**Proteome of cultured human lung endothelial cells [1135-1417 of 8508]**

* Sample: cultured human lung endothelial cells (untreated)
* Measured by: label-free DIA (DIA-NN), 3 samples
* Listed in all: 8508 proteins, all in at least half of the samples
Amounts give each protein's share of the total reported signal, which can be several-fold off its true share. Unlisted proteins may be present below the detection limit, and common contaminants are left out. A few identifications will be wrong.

rank	gene name	protein name	abundance (%)
1135	ACO1	Cytoplasmic aconitate hydratase	0.012
1136	AKR7A2	Aflatoxin B1 aldehyde reductase member 2	0.012
1137	CD109	CD109 antigen	0.012
1138	SNRPA	U1 small nuclear ribonucleoprotein A	0.012
1139	EFTUD2	116 kDa U5 small nuclear ribonucleoprotein component	0.012
1140	TOR3A	Torsin-3A	0.012
1141	PFDN2	Prefoldin subunit 2	0.012
1142	PSMD14	26S proteasome non-ATPase regulatory subunit 14	0.012
1143	PRMT5	Protein arginine N-methyltransferase 5	0.012
1144	SPCS3	Signal peptidase complex subunit 3	0.012
1145	VPS29	Vacuolar protein sorting-associated protein 29	0.012
1146	EIF3L	Eukaryotic translation initiation factor 3 subunit L	0.012
1147	TNKS1BP1	182 kDa tankyrase-1-binding protein	0.012
1148	BUB3	Mitotic checkpoint protein BUB3	0.012
1149	ARF6	ADP-ribosylation factor 6	0.012
1150	HMGB3	High mobility group protein B3	0.012
1151	PSME4	Proteasome activator complex subunit 4	0.012
1152	ECPAS	Proteasome adapter and scaffold protein ECM29	0.012
1153	IRGQ	Immunity-related GTPase family Q protein	0.012
1154	CARM1	Histone-arginine methyltransferase CARM1	0.012
1155	TMEM33	Transmembrane protein 33	0.012
1156	MMP1	Interstitial collagenase	0.012
1157	UBE2V2	Ubiquitin-conjugating enzyme E2 variant 2	0.012
1158	STT3B	Dolichyl-diphosphooligosaccharide--protein glycosyltransferase subunit STT3B	0.012
1159	GNA11	Guanine nucleotide-binding protein subunit alpha-11	0.012
1160	MAP1S	Microtubule-associated protein 1S	0.012
1161	P4HA2	Prolyl 4-hydroxylase subunit alpha-2	0.012
1162	CD81	CD81 antigen	0.012
1163	NDUFS1	NADH-ubiquinone oxidoreductase 75 kDa subunit, mitochondrial	0.012
1164	KLC1	Kinesin light chain 1	0.012
1165	MICAL2	[F-actin]-monooxygenase MICAL2	0.012
1166	RHOG	Rho-related GTP-binding protein RhoG	0.012
1167	KIF5B	Kinesin-1 heavy chain	0.012
1168	FKBP4	Peptidyl-prolyl cis-trans isomerase FKBP4	0.012
1169	ARHGAP18	Rho GTPase-activating protein 18	0.012
1170	ANXA7	Annexin A7	0.012
1171	LMAN1	Protein ERGIC-53	0.012
1172	ARHGAP1	Rho GTPase-activating protein 1	0.012
1173	APP	Amyloid-beta precursor protein	0.012
1174	SLC25A1	Tricarboxylate transport protein, mitochondrial	0.012
1175	RAB6A	Ras-related protein Rab-6A	0.012
1176	SELENOF	Selenoprotein F	0.012
1177	PML	Protein PML	0.012
1178	WDR77	Methylosome protein WDR77	0.012
1179	NPC1	NPC intracellular cholesterol transporter 1	0.012
1180	MRPL12	Large ribosomal subunit protein bL12m	0.012
1181	DYNC1LI1	Cytoplasmic dynein 1 light intermediate chain 1	0.012
1182	QKI	KH domain-containing RNA-binding protein QKI	0.012
1183	TUBB4B/TUBB2A/TUBB2B	Tubulin beta-4B chain	0.012
1184	TARS3/TARS1	Threonine--tRNA ligase 2, cytoplasmic	0.012
1185	XPO1	Exportin-1	0.011
1186	COL4A1	Collagen alpha-1(IV) chain	0.011
1187	PFAS	Phosphoribosylformylglycinamidine synthase	0.011
1188	MRPL17	Large ribosomal subunit protein bL17m	0.011
1189	LARP1	La-related protein 1	0.011
1190	NACC1	Nucleus accumbens-associated protein 1	0.011
1191	OXSR1	Serine/threonine-protein kinase OSR1	0.011
1192	STING1	Stimulator of interferon genes protein	0.011
1193	IPO4	Importin-4	0.011
1194	ECHS1	Enoyl-CoA hydratase, mitochondrial	0.011
1195	SUN2	SUN domain-containing protein 2	0.011
1196	MAGOH/MAGOHB	Protein mago nashi homolog	0.011
1197	SNCG	Gamma-synuclein	0.011
1198	MAGED2	Melanoma-associated antigen D2	0.011
1199	ZNF207	BUB3-interacting and GLEBS motif-containing protein ZNF207	0.011
1200	HEBP1	Heme-binding protein 1	0.011
1201	ACADM	Medium-chain specific acyl-CoA dehydrogenase, mitochondrial	0.011
1202	TRMT61A	tRNA (adenine(58)-N(1))-methyltransferase catalytic subunit TRMT61A	0.011
1203	NDUFB2	NADH dehydrogenase [ubiquinone] 1 beta subcomplex subunit 2, mitochondrial	0.011
1204	TJP2	Tight junction protein 2	0.011
1205	PNPO	Pyridoxine-5'-phosphate oxidase	0.011
1206	P4HA1	Prolyl 4-hydroxylase subunit alpha-1	0.011
1207	LGALS9	Galectin-9	0.011
1208	THRAP3	Thyroid hormone receptor-associated protein 3	0.011
1209	HAGH	Hydroxyacylglutathione hydrolase, mitochondrial	0.011
1210	NRP1	Neuropilin-1	0.011
1211	RER1	Protein RER1	0.011
1212	MYADM	Myeloid-associated differentiation marker	0.011
1213	NPLOC4	Nuclear protein localization protein 4 homolog	0.011
1214	PREP	Prolyl endopeptidase	0.011
1215	FLOT2	Flotillin-2	0.011
1216	LAMTOR5	Ragulator complex protein LAMTOR5	0.011
1217	BOLA2	BolA-like protein 2	0.011
1218	CHMP2A	Charged multivesicular body protein 2a	0.011
1219	PLP2	Proteolipid protein 2	0.011
1220	SMAP	Small acidic protein	0.011
1221	PAPSS1	Bifunctional 3'-phosphoadenosine 5'-phosphosulfate synthase 1	0.011
1222	NSDHL	Sterol-4-alpha-carboxylate 3-dehydrogenase, decarboxylating	0.011
1223	NCKAP1	Nck-associated protein 1	0.011
1224	SNAP23	Synaptosomal-associated protein 23	0.011
1225	AP3S1	AP-3 complex subunit sigma-1	0.011
1226	FIS1	Mitochondrial fission 1 protein	0.011
1227	XPNPEP1	Xaa-Pro aminopeptidase 1	0.011
1228	MAN2B1	Lysosomal alpha-mannosidase	0.011
1229	LSM6	U6 snRNA-associated Sm-like protein LSm6	0.011
1230	TMEM30A	Cell cycle control protein 50A	0.011
1231	UQCRC1	Cytochrome b-c1 complex subunit 1, mitochondrial	0.011
1232	XRN1	5'-3' exoribonuclease 1	0.011
1233	MAP4K4	Mitogen-activated protein kinase kinase kinase kinase 4	0.011
1234	RAB1C/RAB1B	Putative Ras-related protein Rab-1C	0.011
1235	HMGB2	High mobility group protein B2	0.011
1236	NDUFS8	NADH dehydrogenase [ubiquinone] iron-sulfur protein 8, mitochondrial	0.011
1237	ME2	NAD-dependent malic enzyme, mitochondrial	0.011
1238	PSME3	Proteasome activator complex subunit 3	0.011
1239	HPRT1	Hypoxanthine-guanine phosphoribosyltransferase	0.011
1240	CBX3	Chromobox protein homolog 3	0.011
1241	UBA6	Ubiquitin-like modifier-activating enzyme 6	0.011
1242	FLII	Protein flightless-1 homolog	0.011
1243	MYDGF	Myeloid-derived growth factor	0.011
1244	UBE2Z	Ubiquitin-conjugating enzyme E2 Z	0.011
1245	IPO9	Importin-9	0.011
1246	PDHA1	Pyruvate dehydrogenase E1 component subunit alpha, somatic form, mitochondrial	0.011
1247	KPNA4	Importin subunit alpha-3	0.011
1248	APLP2	Amyloid beta precursor like protein 2	0.011
1249	WASF2	Actin-binding protein WASF2	0.011
1250	CSNK2A1	Casein kinase II subunit alpha	0.011
1251	SRP19	Signal recognition particle 19 kDa protein	0.011
1252	PFN2	Profilin-2	0.011
1253	UBAP2L	Ubiquitin-associated protein 2-like	0.011
1254	PHGDH	D-3-phosphoglycerate dehydrogenase	0.011
1255	ABRACL	Costars family protein ABRACL	0.011
1256	IGF2BP2	Insulin-like growth factor 2 mRNA-binding protein 2	0.011
1257	UPF1	Regulator of nonsense transcripts 1	0.011
1258	PRKAR2A	cAMP-dependent protein kinase type II-alpha regulatory subunit	0.011
1259	FEN1	Flap endonuclease 1	0.011
1260	ERAP1	Endoplasmic reticulum aminopeptidase 1	0.011
1261	ZZEF1	Zinc finger ZZ-type and EF-hand domain-containing protein 1	0.011
1262	GPX4	Phospholipid hydroperoxide glutathione peroxidase GPX4	0.011
1263	UBE2E1/UBE2E3/UBE2E2	Ubiquitin-conjugating enzyme E2 E1	0.011
1264	ACIN1	Apoptotic chromatin condensation inducer in the nucleus	0.011
1265	ATP2B4	Plasma membrane calcium-transporting ATPase 4	0.011
1266	ZW10	Centromere/kinetochore protein zw10 homolog	0.01
1267	THYN1	Thymocyte nuclear protein 1	0.01
1268	CRYZ	Quinone oxidoreductase	0.01
1269	NASP	Nuclear autoantigenic sperm protein	0.01
1270	DNM2	Dynamin-2	0.01
1271	SAMM50	Sorting and assembly machinery component 50 homolog	0.01
1272	BPGM	Bisphosphoglycerate mutase	0.01
1273	ELMO1	Engulfment and cell motility protein 1	0.01
1274	ATP6V1G1	V-type proton ATPase subunit G 1	0.01
1275	GLS	Glutaminase kidney isoform, mitochondrial	0.01
1276	SNRPA1	U2 small nuclear ribonucleoprotein A'	0.01
1277	PACSIN2	Protein kinase C and casein kinase substrate in neurons protein 2	0.01
1278	PTGS1	Prostaglandin G/H synthase 1	0.01
1279	GCN1	Stalled ribosome sensor GCN1	0.01
1280	TOMM22	Mitochondrial import receptor subunit TOM22 homolog	0.01
1281	RAI14	Ankycorbin	0.01
1282	NDUFB9	NADH dehydrogenase [ubiquinone] 1 beta subcomplex subunit 9	0.01
1283	EMD	Emerin	0.01
1284	CTPS1	CTP synthase 1	0.01
1285	NFS1	Cysteine desulfurase	0.01
1286	FUBP3	Far upstream element-binding protein 3	0.01
1287	MBOAT7	Membrane-bound acylglycerophosphatidylinositol O-acyltransferase MBOAT7	0.01
1288	GNPDA1	Glucosamine-6-phosphate deaminase 1	0.01
1289	RCC2	Protein RCC2	0.01
1290	ISYNA1	Inositol-3-phosphate synthase 1	0.01
1291	GRB2	Growth factor receptor-bound protein 2	0.01
1292	UBA3	NEDD8-activating enzyme E1 catalytic subunit	0.01
1293	NUDT5	ADP-sugar pyrophosphatase	0.01
1294	HUWE1	E3 ubiquitin-protein ligase HUWE1	0.01
1295	LAMTOR1	Ragulator complex protein LAMTOR1	0.01
1296	NUDCD1	NudC domain-containing protein 1	0.01
1297	ALDH9A1	4-trimethylaminobutyraldehyde dehydrogenase	0.01
1298	ARHGEF1	Rho guanine nucleotide exchange factor 1	0.01
1299	PDXK	Pyridoxal kinase	0.01
1300	CYFIP1	Cytoplasmic FMR1-interacting protein 1	0.01
1301	TUBG1	Tubulin gamma-1 chain	0.01
1302	ZNF706	Zinc finger protein 706	0.01
1303	KPNA5/KPNA6/KPNA1	Importin subunit alpha-6	0.01
1304	PLXND1	Plexin-D1	0.01
1305	PGM2L1	Glucose 1,6-bisphosphate synthase	0.01
1306	GAR1	H/ACA ribonucleoprotein complex subunit 1	0.01
1307	CBX1	Chromobox protein homolog 1	0.01
1308	MPST	3-mercaptopyruvate sulfurtransferase	0.01
1309	RPL36AL	Ribosomal protein eL42-like	0.01
1310	DEK	Protein DEK	0.01
1311	RPL37A	Large ribosomal subunit protein eL43	0.01
1312	NIPSNAP2	Protein NipSnap homolog 2	0.01
1313	CBS	Cystathionine beta-synthase	0.01
1314	SLC16A3	Monocarboxylate transporter 4	0.01
1315	PITRM1	Presequence protease, mitochondrial	0.01
1316	ZRANB2	Zinc finger Ran-binding domain-containing protein 2	0.01
1317	G3BP2	Ras GTPase-activating protein-binding protein 2	0.01
1318	MRPL15	Large ribosomal subunit protein uL15m	0.01
1319	ADD3	Gamma-adducin	0.01
1320	PNN	Pinin	0.01
1321	JPT2	Jupiter microtubule associated homolog 2	0.01
1322	ENAH	Protein enabled homolog	0.01
1323	SAFB	Scaffold attachment factor B1	0.01
1324	RANGAP1	Ran GTPase-activating protein 1	0.01
1325	PCBD1	Pterin-4-alpha-carbinolamine dehydratase	0.01
1326	CASP7	Caspase-7	0.01
1327	SOD2	Superoxide dismutase [Mn], mitochondrial	0.01
1328	LETM1	Mitochondrial proton/calcium exchanger protein	0.0099
1329	ATP6V1E1	V-type proton ATPase subunit E 1	0.0099
1330	DNAJC10	DnaJ homolog subfamily C member 10	0.0099
1331	UCHL3	Ubiquitin carboxyl-terminal hydrolase isozyme L3	0.0099
1332	GM2A	Ganglioside GM2 activator	0.0099
1333	DTYMK	Thymidylate kinase	0.0099
1334	CAPG	Macrophage-capping protein	0.0099
1335	EI24	Etoposide-induced protein 2.4 homolog	0.0099
1336	BTF3L4	Transcription factor BTF3 homolog 4	0.0099
1337	LAMA4	Laminin subunit alpha-4	0.0099
1338	PITPNA	Phosphatidylinositol transfer protein alpha isoform	0.0099
1339	NDUFV1	NADH dehydrogenase [ubiquinone] flavoprotein 1, mitochondrial	0.0099
1340	CAVIN3	Caveolae-associated protein 3	0.0098
1341	RAB14	Ras-related protein Rab-14	0.0098
1342	FBLN1	Fibulin-1	0.0098
1343	CSDE1	Cold shock domain-containing protein E1	0.0098
1344	IFITM1/IFITM3/IFITM2	Interferon-induced transmembrane protein 1	0.0098
1345	LRRC47	Leucine-rich repeat-containing protein 47	0.0098
1346	RAD21	Double-strand-break repair protein rad21 homolog	0.0098
1347	PGP	Glycerol-3-phosphate phosphatase	0.0098
1348	GYS1	Glycogen [starch] synthase, muscle	0.0098
1349	SRPX	Sushi repeat-containing protein SRPX	0.0098
1350	DNAJC8	DnaJ homolog subfamily C member 8	0.0098
1351	ATP5F1EP2	ATP synthase subunit epsilon-like protein, mitochondrial	0.0098
1352	H1-10	Histone H1.10	0.0097
1353	TMEM165	Putative divalent cation/proton antiporter TMEM165	0.0097
1354	SGTA	Small glutamine-rich tetratricopeptide repeat-containing protein alpha	0.0097
1355	DNPEP	Aspartyl aminopeptidase	0.0097
1356	ABCF1	ATP-binding cassette sub-family F member 1	0.0097
1357	EEF1E1	Eukaryotic translation elongation factor 1 epsilon-1	0.0097
1358	MRPL45	Large ribosomal subunit protein mL45	0.0097
1359	SEC24C	Protein transport protein Sec24C	0.0097
1360	NDUFB11	NADH dehydrogenase [ubiquinone] 1 beta subcomplex subunit 11, mitochondrial	0.0097
1361	SF3A2	Splicing factor 3A subunit 2	0.0097
1362	IDE	Insulin-degrading enzyme	0.0097
1363	AP1M1	AP-1 complex subunit mu-1	0.0097
1364	ASNS	Asparagine synthetase [glutamine-hydrolyzing]	0.0097
1365	HGS	Hepatocyte growth factor-regulated tyrosine kinase substrate	0.0097
1366	ASCC3	Activating signal cointegrator 1 complex subunit 3	0.0097
1367	COPS2	COP9 signalosome complex subunit 2	0.0097
1368	GNAQ	Guanine nucleotide-binding protein G(q) subunit alpha	0.0096
1369	GOT1	Aspartate aminotransferase, cytoplasmic	0.0096
1370	ARRB1	Beta-arrestin-1	0.0096
1371	HACD3	Very-long-chain (3R)-3-hydroxyacyl-CoA dehydratase 3	0.0096
1372	TMX3	Protein disulfide-isomerase TMX3	0.0096
1373	USP25	Ubiquitin carboxyl-terminal hydrolase 25	0.0096
1374	RAP1GDS1	Rap1 GTPase-GDP dissociation stimulator 1	0.0096
1375	ASPH	Aspartyl/asparaginyl beta-hydroxylase	0.0096
1376	STAT3	Signal transducer and activator of transcription 3	0.0096
1377	LUC7L2	Putative RNA-binding protein Luc7-like 2	0.0096
1378	ERO1A	ERO1-like protein alpha	0.0096
1379	PPP1R7	Protein phosphatase 1 regulatory subunit 7	0.0096
1380	TRMT112	Multifunctional methyltransferase subunit TRM112-like protein	0.0096
1381	NDUFB3	NADH dehydrogenase [ubiquinone] 1 beta subcomplex subunit 3	0.0096
1382	MTAP	S-methyl-5'-thioadenosine phosphorylase	0.0095
1383	SH3GLB1	Endophilin-B1	0.0095
1384	CD276	CD276 antigen	0.0095
1385	BTF3	Transcription factor BTF3	0.0095
1386	TPM1	Tropomyosin alpha-1 chain	0.0095
1387	CLNS1A	Methylosome subunit pICln	0.0095
1388	C1QTNF5	Complement C1q tumor necrosis factor-related protein 5	0.0095
1389	LZIC	Protein LZIC	0.0095
1390	LTBP1	Latent-transforming growth factor beta-binding protein 1	0.0095
1391	SRSF10	Serine/arginine-rich splicing factor 10	0.0095
1392	STAU1	Double-stranded RNA-binding protein Staufen homolog 1	0.0095
1393	SUPT16H	FACT complex subunit SPT16	0.0095
1394	PSME2	Proteasome activator complex subunit 2	0.0095
1395	CELF1	CUGBP Elav-like family member 1	0.0094
1396	QDPR	Dihydropteridine reductase	0.0094
1397	MRPS34	Small ribosomal subunit protein mS34	0.0094
1398	NAT10	RNA cytidine acetyltransferase	0.0094
1399	RAB32	Ras-related protein Rab-32	0.0094
1400	GNL1	Guanine nucleotide-binding protein-like 1	0.0094
1401	HOMER3	Homer protein homolog 3	0.0094
1402	MTA2	Metastasis-associated protein MTA2	0.0094
1403	TMEM201	Transmembrane protein 201	0.0094
1404	TMEM109	Voltage-gated monoatomic cation channel TMEM109	0.0093
1405	TMX1	Thioredoxin-related transmembrane protein 1	0.0093
1406	ATP5MK	ATP synthase F(0) complex subunit k, mitochondrial	0.0093
1407	TIPRL	TIP41-like protein	0.0093
1408	NAE1	NEDD8-activating enzyme E1 regulatory subunit	0.0093
1409	ALDH6A1	Methylmalonate-semialdehyde/malonate-semialdehyde dehydrogenase [acylating], mitochondrial	0.0093
1410	TJP1	Tight junction protein 1	0.0093
1411	GLTP	Glycolipid transfer protein	0.0093
1412	WFS1	Wolframin	0.0093
1413	BAG6	Large proline-rich protein BAG6	0.0093
1414	CARHSP1	Calcium-regulated heat-stable protein 1	0.0093
1415	SEC24D	Protein transport protein Sec24D	0.0093
1416	ADAR	Double-stranded RNA-specific adenosine deaminase	0.0093
1417	ADK	Adenosine kinase	0.0092